== LOC_Os12g44370 Expressed protein in Oryza sativa ==

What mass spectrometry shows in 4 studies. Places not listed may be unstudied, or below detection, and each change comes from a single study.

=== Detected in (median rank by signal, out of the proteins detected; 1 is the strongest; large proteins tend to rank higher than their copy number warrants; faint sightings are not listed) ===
- leaf  rank 790 of 2900 (3 studies, 760 to 3300)
- leaf (Oryza sativa with Magnaporthe oryzae)  rank 1300 of 2300 (1 study)
- seedling  rank 2600 of 4200 (1 study)